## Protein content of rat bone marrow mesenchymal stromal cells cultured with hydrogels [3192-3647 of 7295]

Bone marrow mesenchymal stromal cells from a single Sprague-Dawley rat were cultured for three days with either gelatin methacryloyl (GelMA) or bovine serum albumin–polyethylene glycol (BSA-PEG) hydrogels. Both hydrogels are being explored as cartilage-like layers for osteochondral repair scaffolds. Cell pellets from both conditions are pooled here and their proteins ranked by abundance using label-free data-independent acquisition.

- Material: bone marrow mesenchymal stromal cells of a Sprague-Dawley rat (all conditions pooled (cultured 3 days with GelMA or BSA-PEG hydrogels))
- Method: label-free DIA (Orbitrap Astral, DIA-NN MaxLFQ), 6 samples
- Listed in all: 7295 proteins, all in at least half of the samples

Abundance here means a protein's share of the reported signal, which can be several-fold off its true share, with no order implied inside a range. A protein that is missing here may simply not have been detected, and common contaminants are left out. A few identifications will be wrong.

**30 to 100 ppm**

| Symbol | Name |
| --- | --- |
| Ap3s1 | AP complex subunit sigma |
| Aplp2 | Amyloid beta precursor like protein 2 |
| Clptm1l | Lipid scramblase CLPTM1L |
| Galc | Galactocerebrosidase |
| Gpaa1 | Glycosylphosphatidylinositol anchor attachment 1 |
| Gpt2 | alanine transaminase |
| Mrps25 | Small ribosomal subunit protein mS25 |
| Myo5a | Myosin VA |
| Osbpl8 | Oxysterol-binding protein |
| Plxnd1 | Plexin D1 |
| Synm | Synemin |

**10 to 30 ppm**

| Gene name | Protein name |
| --- | --- |
| 2510039O18Rikl | KIAA2013 homolog |
| Aaas | Aladin WD repeat nucleoporin |
| AABR07054362.1 | Similar to ribosomal protein S10 |
| Aamp | Angio-associated, migratory cell protein |
| Abca1 | ATP binding cassette subfamily A member 1 |
| Abhd11 | sn-1-specific diacylglycerol lipase ABHD11 |
| Abhd16a | Phosphatidylserine lipase ABHD16A |
| Abhd6 | Monoacylglycerol lipase ABHD6 |
| Abr | Active breakpoint cluster region-related protein |
| Aco1 | Cytoplasmic aconitate hydratase |
| Acsl5 | Long-chain-fatty-acid--CoA ligase 5 |
| Actg1 | Actin, gamma 1 |
| Actr10 | Actin related protein 10 |
| Acyp1 | Acylphosphatase |
| Adam9 | ADAM metallopeptidase domain 9 |
| Adarb1 | Adenosine deaminase, RNA-specific, B1 |
| Adsl | Adenylosuccinate lyase |
| Afg3l1 | AFG3 (ATPase family gene 3)-like 1 |
| Agfg2 | ArfGAP with FG repeats 2 |
| Ago1 | Argonaute RISC component 1 |
| Agpat4 | 1-acyl-sn-glycerol-3-phosphate acyltransferase delta |
| Agps | Alkylglycerone-phosphate synthase |
| Ahctf1 | AT hook containing transcription factor 1 |
| Ak4 | Adenylate kinase 4, mitochondrial |
| Akap17a | A-kinase anchoring protein 17A |
| Akr1b10 | Aldo-keto reductase family 1, member B8 |
| Akt1 | RAC-alpha serine/threonine-protein kinase |
| Akt1s1 | AKT1 substrate 1 |
| Aldh3a1 | Aldehyde dehydrogenase, dimeric NADP-preferring |
| Amacr | Alpha-methylacyl-CoA racemase |
| Ano8 | Anoctamin |
| Antxr2 | Anthrax toxin receptor |
| Ap1s1 | AP complex subunit sigma |
| Apobec3 | single-stranded DNA cytosine deaminase |
| Apoe | Apolipoprotein E |
| Arb2a | Family with sequence similarity 172, member A |
| Arhgef17 | Rho guanine nucleotide exchange factor 17 |
| Arhgef2 | Rho guanine nucleotide exchange factor 2 |
| Arhgef40 | Rho guanine nucleotide exchange factor 40 |
| Arhgef6 | Rho guanine nucleotide exchange factor 6 |
| Arl2 | ADP-ribosylation factor-like protein 2 |
| Arpin | Arpin |
| Arrb1 | Beta-arrestin-1 |
| Arsl | Arylsulfatase L |
| Atp11a | Phospholipid-transporting ATPase |
| Atp11c | Phospholipid-transporting ATPase |
| Atp6ap1 | ATPase H+ transporting accessory protein 1 |
| Atp6ap2 | Renin receptor |
| Atp6v0a2 | V-type proton ATPase subunit a |
| Atp6v1h | V-type proton ATPase subunit H |
| Atpaf1 | ATP synthase mitochondrial F1 complex assembly factor 1 |
| Atrx | Transcriptional regulator ATRX |
| Aup1 | Lipid droplet-regulating VLDL assembly factor AUP1 |
| Bckdk | Branched-chain alpha-ketoacid dehydrogenase kinase |
| Bin1 | Myc box-dependent-interacting protein 1 |
| Bnip2 | BCL2 interacting protein 2 |
| Borcs8 | BLOC-1 related complex subunit 8 |
| Bphl | Biphenyl hydrolase like |
| Bpnt1 | 3'(2'),5'-bisphosphate nucleotidase 1 |
| Brd3 | Bromodomain containing 3 |
| Bud31 | Protein BUD31 homolog |
| C10h5orf15 | Similar to human chromosome 5 open reading frame 15 |
| Calhm2 | Calcium homeostasis modulator protein 2 |
| Carm1 | Histone-arginine methyltransferase CARM1 |
| Ccdc102a | Coiled-coil domain-containing protein 102A |
| Ccdc134 | Coiled-coil domain-containing protein 134 |
| Ccz1 | CCZ1 homolog B, vacuolar protein trafficking and biogenesis associated |
| Cd36 | Platelet glycoprotein 4 |
| Cdc16 | Cell division cycle 16 |
| Cdc26 | Anaphase-promoting complex subunit CDC26 |
| Cdc42bpa | Serine/threonine-protein kinase MRCK alpha |
| Cdc42ep4 | CDC42 effector protein 4 |
| Cdc73 | Cell division cycle 73 |
| Cers2 | Ceramide synthase 2 |
| Chd3 | DNA helicase |
| Chmp2b | Charged multivesicular body protein 2B |
| Chpf | Hexosyltransferase |
| Chst14 | Carbohydrate sulfotransferase |
| Clmp | CXADR-like membrane protein |
| Cmc1 | COX assembly mitochondrial protein |
| Cnot4 | CCR4-NOT transcription complex, subunit 4 |
| Coasy | Coenzyme A synthase |
| Cog3 | Conserved oligomeric Golgi complex subunit 3 |
| Cog4 | Conserved oligomeric Golgi complex subunit 4 |
| Cog7 | Conserved oligomeric Golgi complex subunit 7 |
| Col16a1 | Collagen type XVI alpha 1 chain |
| Col4a6 | Collagen type IV alpha 6 chain |
| Col5a3 | Collagen type V alpha 3 chain |
| Commd3 | COMM domain-containing protein 3 |
| Copg2 | Coatomer subunit gamma |
| Coro7 | Coronin-7 |
| Cpsf2 | Cleavage and polyadenylation specificity factor subunit 2 |
| Csnk2a2 | Casein kinase 2 alpha 2 |
| Ctbp2 | C-terminal-binding protein 2 |
| Ctr9 | CTR9 homolog, Paf1/RNA polymerase II complex component |
| Cwc15 | Spliceosome-associated protein CWC15 homolog |
| Cwf19l1 | CWF19-like protein 1 |
| Cyp1b1 | Cytochrome P450 1B1 |
| Cyria | CYFIP-related Rac1 interactor A |
| Dcaf1 | DDB1 and CUL4 associated factor 1 |
| Ddx56 | RNA helicase |
| Degs1 | Sphingolipid delta(4)-desaturase DES1 |
| Dek | Protein DEK |
| Dera | deoxyribose-phosphate aldolase |
| Derl1 | Derlin |
| Dhx29 | ATP-dependent RNA helicase DHX29 |
| Dis3 | DIS3 homolog, exosome endoribonuclease and 3'-5' exoribonuclease |
| Dnaja3 | DnaJ heat shock protein family (Hsp40) member A3 |
| Dnajb1 | DnaJ heat shock protein family (Hsp40) member B1 |
| Dnajc8 | DnaJ homolog subfamily C member 8 |
| Dnase2 | Deoxyribonuclease-2-alpha |
| Dohh | Deoxyhypusine hydroxylase |
| Dpp9 | dipeptidyl-peptidase IV |
| Dr1 | Protein Dr1 |
| Dusp3 | Dual specificity protein phosphatase |
| Dynll2 | Dynein light chain 2, cytoplasmic |
| Dynlt3 | Dynein light chain Tctex-type 3 |
| Ebag9 | Receptor-binding cancer antigen expressed on SiSo cells |
| Efl1 | Elongation factor like GTPase 1 |
| Ehbp1 | EH domain binding protein 1 |
| Eif2b4 | Translation initiation factor eIF2B subunit delta |
| Eif4g3 | Eukaryotic translation initiation factor 4 gamma, 3 |
| Eipr1 | EARP and GARP complex-interacting protein 1 |
| Elocl1 | Elongin-C |
| Emc4 | ER membrane protein complex subunit 4 |
| Eml2 | EMAP like 2 |
| Enoph1 | Enolase-phosphatase E1 |
| Ensa | Alpha-endosulfine |
| ENSRNOG00000063973 | Ubiquitin-like domain-containing protein |
| ENSRNOG00000068816 | Large ribosomal subunit protein mL50 |
| ENSRNOG00000069033 | Histone deacetylase domain-containing protein |
| ENSRNOG00000070269 | Proteasome subunit beta type-3 |
| Entr1 | Endosome-associated-trafficking regulator 1 |
| Epb41 | Protein 4.1 |
| Ephb4 | receptor protein-tyrosine kinase |
| Exosc6 | Exosome component 6 |
| Fabp3 | Fatty acid-binding protein, heart |
| Fads1 | Acyl-CoA (8-3)-desaturase |
| Fam120c | Family with sequence similarity 120C |
| Fam234a | Protein FAM234A |
| Fam91a1 | Fam91a1 protein |
| Fbxl20 | F-box and leucine-rich repeat protein 20 |
| Fen1 | Flap endonuclease 1 |
| Fgf1 | Fibroblast growth factor 1 |
| Filip1l | Filamin A interacting protein 1-like |
| Fip1l1 | Pre-mRNA 3'-end-processing factor FIP1 |
| Fmo1 | Flavin-containing monooxygenase 1 |
| Fndc1 | Fibronectin type III domain containing 1 |
| Foxred1 | FAD-dependent oxidoreductase domain-containing protein 1 |
| Ftsj3 | pre-rRNA 2'-O-ribose RNA methyltransferase FTSJ3 |
| Fut8 | Alpha-(1,6)-fucosyltransferase |
| Galnt7 | N-acetylgalactosaminyltransferase 7 |
| Gatd1 | Glutamine amidotransferase-like class 1 domain-containing protein 1 |
| Gcc2 | GRIP and coiled-coil domain-containing protein 2 |
| Gfpt1 | Glutamine--fructose-6-phosphate aminotransferase [isomerizing] 1 |
| Gfus | GDP-L-fucose synthase |
| Gipc1 | PDZ domain-containing protein GIPC1 |
| Git2 | ARF GTPase-activating protein GIT2 |
| Gkap1 | G kinase-anchoring protein 1 |
| Glt8d2 | Glycosyltransferase 8 domain containing 2 |
| Gm56451 | Predicted gene, 56451 |
| Gnai1 | Guanine nucleotide-binding protein G(i) subunit alpha-1 |
| Gnb4 | Guanine nucleotide-binding protein subunit beta-4 |
| Gnl1 | Guanine nucleotide-binding protein-like 1 |
| Gnl2 | Nucleolar GTP-binding protein 2 |
| Gnpda1 | Glucosamine-6-phosphate isomerase |
| Golga5 | Golgin subfamily A member 5 |
| Golph3 | Golgi phosphoprotein 3 |
| Gpd2 | Glycerol-3-phosphate dehydrogenase, mitochondrial |
| Gsk3b | Glycogen synthase kinase-3 beta |
| Hax1 | HCLS1-associated protein X-1 |
| Hdhd3 | Haloacid dehalogenase-like hydrolase domain-containing protein 3 |
| Hibch | 3-hydroxyisobutyryl-CoA hydrolase, mitochondrial |
| Hint3 | Adenosine 5'-monophosphoramidase HINT3 |
| Hip1r | Huntingtin interacting protein 1 related |
| Hmgcs1 | Hydroxymethylglutaryl-CoA synthase, cytoplasmic |
| Hmgn2 | Non-histone chromosomal protein HMG-17 |
| Hmox2 | Heme oxygenase 2 |
| Hspa14 | Heat shock 70 kDa protein 14 |
| Hyi | Putative hydroxypyruvate isomerase |
| Idua | Alpha-L-iduronidase |
| Ift122 | Intraflagellar transport protein 122 homolog |
| Impdh1 | Inosine-5'-monophosphate dehydrogenase 1 |
| Inpp5k | Inositol polyphosphate-5-phosphatase K |
| Ipo7 | Importin 7 |
| Ipo9 | Importin 9 |
| Itga7 | Integrin alpha-7 |
| Itm2b | Integral membrane protein 2B |
| Jak2 | Tyrosine-protein kinase JAK2 |
| Kiaa1328 | Similar to KIAA1328 protein |
| Kif13b | Kinesin family member 13B |
| Klhdc4 | Kelch domain containing 4 |
| Kpna1 | Importin subunit alpha-5 |
| Krr1 | KRR1 small subunit processome component |
| Lage3 | L antigen family, member 3 |
| Lancl1 | Glutathione S-transferase LANCL1 |
| Larp7 | La-related protein 7 |
| Ldhal6b | L-lactate dehydrogenase |
| Ldhd | D-lactate dehydrogenase (cytochrome) |
| Leo1 | RNA polymerase-associated protein LEO1 |
| Lig3 | DNA ligase |
| Lrrfip2 | Leucine-rich repeat flightless-interacting protein 2 |
| Man1a1 | alpha-1,2-Mannosidase |
| Map2k1 | Dual specificity mitogen-activated protein kinase kinase 1 |
| Mbd2 | Methyl-CpG binding domain protein 2 |
| Mcrip1 | Mapk-regulated corepressor-interacting protein 1 |
| Me1 | Malic enzyme |
| Mea1 | Male-enhanced antigen 1 |
| Mecr | Enoyl-[acyl-carrier-protein] reductase, mitochondrial |
| Med24 | Mediator of RNA polymerase II transcription subunit 24 |
| Mfap1al1 | Similar to microfibrillar-associated protein 1 |
| Mia2 | MIA SH3 domain ER export factor 2 |
| Micall2 | MICAL-like protein 2 |
| Micu1 | Calcium uptake protein 1, mitochondrial |
| Micu2 | Mitochondrial calcium uptake 2 |
| Mindy1 | Ubiquitin carboxyl-terminal hydrolase MINDY-1 |
| Mmgt1 | ER membrane protein complex subunit 5 |
| Mocs1 | Molybdenum cofactor synthesis 1 |
| Mpc1 | Mitochondrial pyruvate carrier 1 |
| Mphosph6 | M phase phosphoprotein 6 |
| Mpi | Mannose-6-phosphate isomerase |
| Mpp7 | MAGUK p55 subfamily member 7 |
| Mre11 | Double-strand break repair protein |
| Mrpl13 | Mitochondrial ribosomal protein L13 |
| Mrpl15 | Large ribosomal subunit protein uL15m |
| Mrpl21 | Large ribosomal subunit protein bL21m |
| Mrpl22 | Large ribosomal subunit protein uL22m |
| Mrpl24 | Large ribosomal subunit protein uL24m |
| Mrpl3 | Large ribosomal subunit protein uL3m |
| Mrpl39 | Mitochondrial ribosomal protein L39 |
| Mrpl4 | Large ribosomal subunit protein uL4m |
| Mrpl40 | Large ribosomal subunit protein mL40 |
| Mrpl55 | Mitochondrial ribosomal protein L55 |
| Mrps11 | Mitochondrial ribosomal protein S11 |
| Mrps17 | Mitochondrial ribosomal protein S17 |
| Mrps18a | Mitochondrial ribosomal protein S18A |
| Mrps18b | Small ribosomal subunit protein mS40 |
| Mrps26 | Small ribosomal subunit protein mS26 |
| Mrps7 | Small ribosomal subunit protein uS7m |
| Msi2 | Musashi RNA-binding protein 2 |
| Mta1 | Metastasis associated 1 |
| Mtfr1l | Mitochondrial fission regulator 1-like |
| Mtrf1 | Mitochondrial translation release factor 1 |
| Myo6 | Unconventional myosin-VI |
| Naa50 | N-alpha-acetyltransferase 50 |
| Nasp | Nuclear autoantigenic sperm protein |
| Ncor1 | Nuclear receptor corepressor 1 |
| Ndufaf1 | Complex I intermediate-associated protein 30, mitochondrial |
| Nfat5 | Nuclear factor of activated T-cells 5 |
| Nfix | Nuclear factor 1 |
| Nob1 | RNA-binding protein NOB1 |
| Nol3 | Nucleolar protein 3 |
| Nop10 | Nucleolar protein 10 |
| Notch2 | Notch receptor 2 |
| Npl | N-acetylneuraminate lyase |
| Nsun2 | tRNA (cytosine(34)-C(5))-methyltransferase |
| Nt5c | 5', 3'-nucleotidase, cytosolic |
| Nubp2 | Cytosolic Fe-S cluster assembly factor NUBP2 |
| Nxf1 | Nuclear RNA export factor 1 |
| Obsl1 | Obscurin-like protein 1 |
| Oplah | 5-oxoprolinase |
| Osbpl5 | Oxysterol-binding protein |
| Ostm1 | Osteoclastogenesis associated transmembrane protein 1 |
| Oxnad1 | Oxidoreductase NAD-binding domain-containing protein 1 |
| Paf1 | RNA polymerase II-associated factor 1 homolog |
| Paip1 | Poly(A) binding protein interacting protein 1 |
| Pals1 | Protein PALS1 |
| Papss1 | 3'-phosphoadenosine 5'-phosphosulfate synthase 1 |
| Parn | Poly(A)-specific ribonuclease PARN |
| Pdcd11 | Programmed cell death 11 |
| Pdk1 | [Pyruvate dehydrogenase (acetyl-transferring)] kinase isozyme 1, mitochondrial |
| Pdlim2 | PDZ and LIM domain protein 2 |
| Pdxkl1 | Pyridoxal kinase |
| Pelo | Protein pelota homolog |
| Pex1 | Peroxisomal ATPase PEX1 |
| Pgp | Glycerol-3-phosphate phosphatase |
| Phf10 | PHD finger protein 10 |
| Phyhd1 | Phytanoyl-CoA dioxygenase domain-containing protein 1 |
| Pi4ka | Phosphatidylinositol 4-kinase alpha |
| Pin4 | Peptidyl-prolyl cis-trans isomerase |
| Pip5k1c | Phosphatidylinositol-4-phosphate 5-kinase type 1 gamma |
| Pld1 | Phospholipase |
| Plin2 | Perilipin |
| Plscr1 | Phospholipid scramblase 1 |
| Plxna1 | Plexin A1 |
| Pnpla6 | Patatin-like phospholipase domain containing 6 |
| Pnpt1 | polyribonucleotide nucleotidyltransferase |
| Polr1a | DNA-directed RNA polymerase I subunit RPA1 |
| Polr2e | DNA-directed RNA polymerases I, II, and III subunit RPABC1 |
| Porcn | Protein-serine O-palmitoleoyltransferase porcupine |
| Ppfia2 | PTPRF interacting protein alpha 2 |
| Ppig | Peptidyl-prolyl cis-trans isomerase G |
| Ppm1l | Protein phosphatase, Mg2+/Mn2+ dependent, 1L |
| Ppp2r5c | Serine/threonine-protein phosphatase 2A 56 kDa regulatory subunit |
| Ppp4r2 | Protein phosphatase 4, regulatory subunit 2 |
| Prelp | Prolargin |
| Prkaa1 | 5'-AMP-activated protein kinase catalytic subunit alpha-1 |
| Prkaca | cAMP-dependent protein kinase catalytic subunit alpha |
| Prkag1 | 5'-AMP-activated protein kinase subunit gamma-1 |
| Prmt5 | Protein arginine N-methyltransferase 5 |
| Prpf38a | Pre-mRNA-splicing factor 38A |
| Prps1 | Ribose-phosphate pyrophosphokinase 1 |
| Psmd9 | 26S proteasome non-ATPase regulatory subunit 9 |
| Psmf1 | Proteasome inhibitor PI31 subunit |
| Ptges2 | Prostaglandin E synthase 2 |
| Ptgis | Prostacyclin synthase |
| Ptgr2 | Prostaglandin reductase 2 |
| Ptk2 | Focal adhesion kinase 1 |
| Ptma | Prothymosin alpha |
| Ptp4a1 | Protein tyrosine phosphatase type IVA 1 |
| Pum1 | Pumilio homolog 1 |
| Pxk | PX domain-containing protein kinase-like protein |
| Q5M951 | UPF0688 protein C1orf174 homolog |
| Rab12 | Ras-related protein Rab-12 |
| Rab33b | RAB33B, member RAS oncogene family |
| Rabgap1 | RAB GTPase activating protein 1 |
| Rabl6 | RAB, member RAS oncogene family-like 6 |
| Raph1 | Ras association (RalGDS/AF-6) and pleckstrin homology domains 1 |
| Rbm22 | Pre-mRNA-splicing factor RBM22 |
| Rbm26 | RNA binding motif protein 26 |
| Rbm27 | RNA binding motif protein 27 |
| Rbm4b | RNA-binding protein 4B |
| Rdh5 | Biogenesis of lysosome-related organelles complex 1 subunit 1 |
| Reep3 | Receptor expression-enhancing protein |
| Retsat | All-trans-retinol 13,14-reductase |
| Rgcc | Regulator of cell cycle RGCC |
| Rgs19 | Regulator of G-protein signaling 19 |
| Rhot1 | Mitochondrial Rho GTPase |
| Rint1 | RAD50 interactor 1 |
| Riok3 | Serine/threonine-protein kinase RIO3 |
| Rnf40 | E3 ubiquitin-protein ligase BRE1B |
| Rpl17l4 | Large ribosomal subunit protein uL22 |
| Rpp30 | Ribonuclease P/MRP subunit p30 |
| Rprd1b | Regulation of nuclear pre-mRNA domain-containing protein |
| Rps6ka3 | Ribosomal protein S6 kinase |
| Rusf1 | RUS family member 1 |
| Samd9 | Sterile alpha motif domain containing 9 |
| Sbds | Ribosome maturation protein SBDS |
| Sbf1 | SET binding factor 1 |
| Scaf8 | SR-related CTD-associated factor 8 |
| Scrib | Scribble planar cell polarity protein |
| Sf3a3 | Splicing factor 3a, subunit 3 |
| Sfr1 | Swi5-dependent recombination DNA repair protein 1 homolog |
| Sgta | Small glutamine rich tetratricopeptide repeat co-chaperone alpha |
| Sh3d19 | SH3 domain containing 19 |
| Sh3pxd2a | SH3 and PX domains 2A |
| Shoc2 | Leucine-rich repeat protein SHOC-2 |
| Sidt2 | SID1 transmembrane family member 2 |
| Sipa1l1 | Signal-induced proliferation-associated 1 like 1 |
| Sirt2 | NAD-dependent protein deacetylase |
| Skic3 | SKI3 subunit of superkiller complex |
| Slc1a5 | Neutral amino acid transporter B(0) |
| Slc20a2 | Sodium-dependent phosphate transporter 2 |
| Slc2a13 | Proton myo-inositol cotransporter |
| Smad5 | Mothers against decapentaplegic homolog 5 |
| Smap1 | Small ArfGAP 1 |
| Smarca2 | SWI/SNF related, matrix associated, actin dependent regulator of chromatin, subfamily a, member 2 |
| Smarcc1 | SWI/SNF related, matrix associated, actin dependent regulator of chromatin, subfamily c, member 1 |
| Smarcd1 | SWI/SNF related, matrix associated, actin dependent regulator of chromatin, subfamily d, member 1 |
| Smarcd2 | SWI/SNF-related matrix-associated actin-dependent regulator of chromatin subfamily D member 2 |
| Smpd2 | Sphingomyelin phosphodiesterase 2 |
| Soat1 | O-acyltransferase |
| Sp1 | Transcription factor Sp1 |
| Sphk2 | Sphingosine kinase 2 |
| Sptlc2 | Serine palmitoyltransferase 2 |
| Srd5a3 | Polyprenal reductase |
| Srgap2 | SLIT-ROBO Rho GTPase-activating protein 2 |
| Srp19 | Signal recognition particle 19 kDa protein |
| Sspn | Sarcospan |
| Stambp | STAM-binding protein |
| Stau1 | Staufen double-stranded RNA binding protein 1 |
| Steap2 | STEAP2 metalloreductase |
| Stk25 | non-specific serine/threonine protein kinase |
| Stk4 | Serine/threonine-protein kinase 4 |
| Strip1 | Striatin-interacting protein 1 |
| Stx16 | Syntaxin 16 |
| Stx6 | Syntaxin-6 |
| Stxbp3 | Syntaxin binding protein 3 |
| Sugp1 | SURP and G-patch domain-containing protein 1 |
| Sulf1 | Extracellular sulfatase Sulf-1 |
| Sun1 | Sad1 and UNC84 domain containing 1 |
| Supt5h | Transcription elongation factor SPT5 |
| Szrd1 | SUZ RNA-binding domain-containing |
| Tacc1 | Transforming, acidic coiled-coil containing protein 1 |
| Tagln3 | Transgelin-3 |
| Tbc1d10a | TBC1 domain family, member 10a |
| Tbc1d9b | TBC1 domain family member 9B |
| Tbcc | Tubulin folding cofactor C |
| Tgm2 | Protein-glutamine gamma-glutamyltransferase 2 |
| Thoc2 | THO complex subunit 2 |
| Thoc6 | THO complex subunit 6 homolog |
| Thumpd1 | THUMP domain containing 1 |
| Timm8b | Mitochondrial import inner membrane translocase subunit Tim8 B |
| Timp1 | Metalloproteinase inhibitor 1 |
| Tjp2 | Tight junction protein 2 |
| Tmed1 | Transmembrane emp24 domain-containing protein 1 |
| Tmem120a | Transmembrane protein 120A |
| Tmem181 | Transmembrane protein 181 |
| Tmem256 | Transmembrane protein 256 |
| Tmem65 | Transmembrane protein 65 |
| Tmem67 | Meckelin |
| Tnik | non-specific serine/threonine protein kinase |
| Tnrc6b | Trinucleotide repeat containing adaptor 6B |
| Top1mt | DNA topoisomerase I, mitochondrial |
| Trappc10 | Trafficking protein particle complex subunit 10 |
| Trio | Triple functional domain protein |
| Triobp | TRIO and F-actin binding protein |
| Trip4 | Thyroid hormone receptor interactor 4 |
| Trmt10c | tRNA methyltransferase 10 homolog C |
| Tsc22d3 | TSC22 domain family protein 3 |
| Tspan4 | Tetraspanin 4 |
| Ttc1 | Tetratricopeptide repeat domain 1 |
| Txnl4a | Thioredoxin-like protein |
| Ube2o | Ubiquitin-conjugating enzyme E2O |
| Ubr5 | E3 ubiquitin-protein ligase UBR5 |
| Ubtd1 | Ubiquitin domain-containing protein 1 |
| Uchl5 | Ubiquitin carboxyl-terminal hydrolase |
| Uck2 | Uridine-cytidine kinase 2 |
| Ufc1 | Ubiquitin-fold modifier-conjugating enzyme 1 |
| Ufsp2 | Ufm1-specific protease 2 |
| Unc45a | Protein unc-45 homolog A |
| Upf2 | UPF2, regulator of nonsense mediated mRNA decay |
| Upp1 | Uridine phosphorylase |
| Usp47 | Ubiquitin carboxyl-terminal hydrolase 47 |
| Ust | Uronyl-2-sulfotransferase |
| Vac14 | Protein VAC14 homolog |
| Vps16 | Vacuolar protein sorting-associated protein 16 homolog |
| Vps25 | Vacuolar protein-sorting-associated protein 25 |
| Vps35l | VPS35 endosomal protein-sorting factor-like |
| Vps36 | Vacuolar protein-sorting-associated protein 36 |
| Vti1a | Vesicle transport through interaction with t-SNAREs 1A |
| Washc2c | WASH complex subunit 2C |
| Washc3 | WASH complex subunit 3 |
| Washc5 | WASH complex subunit 5 |
| Wdr45b | WD repeat domain phosphoinositide-interacting protein 3 |
| Wdr48 | WD repeat-containing protein 48 |
| Wnk1 | Serine/threonine-protein kinase WNK1 |
| Xrcc6 | X-ray repair cross complementing 6 |
| Ylpm1 | YLP motif containing 1 |
| Yme1l1 | YME1-like 1 ATPase |
| Ythdc1 | YTH domain-containing protein 1 |
| Ythdf3 | YTH domain-containing family protein |
| Zc3h18 | Zinc finger CCCH domain-containing protein 18 |
| Zfp330 | Zinc finger protein 330 |
| Zmym5 | Zinc finger MYM-type containing 5 |